# Sus scrofa Carboxy-terminal domain RNA polymerase II polypeptide A small phosphatase 1 isoform X1 (PHYHD1) [F1RR60]

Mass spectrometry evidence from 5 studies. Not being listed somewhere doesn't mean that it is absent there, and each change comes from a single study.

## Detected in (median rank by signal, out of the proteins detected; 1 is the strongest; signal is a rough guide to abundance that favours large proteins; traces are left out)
  liver	rank 890 of 3700 (2 studies, 730 to 1100)
  kidney	rank 2100 of 3300 (1 study)
  caudate nucleus	rank 2900 of 5100 (1 study)
  pancreas	rank 4700 of 6900 (1 study)